**Macaca mulatta SLC38A10 (Solute carrier family 38 member 10)**

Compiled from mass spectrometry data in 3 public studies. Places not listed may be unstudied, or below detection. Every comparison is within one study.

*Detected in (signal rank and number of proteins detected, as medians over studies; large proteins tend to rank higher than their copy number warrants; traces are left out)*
aortic arch; rank 1300 of 4800 (1 study)
seminal plasma; rank 910 of 1600 (1 study)
pancreas; rank 2400 of 5300 (1 study)
thyroid gland; rank 2400 of 5000 (1 study)

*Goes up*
gestation day 110 vs day 85 — albumin-depleted amniotic fluid from pregnant rhesus macaques — 2.2-fold (n=7)
gestation day 135 vs day 85 — albumin-depleted amniotic fluid from pregnant rhesus macaques — 2.3-fold (n=7)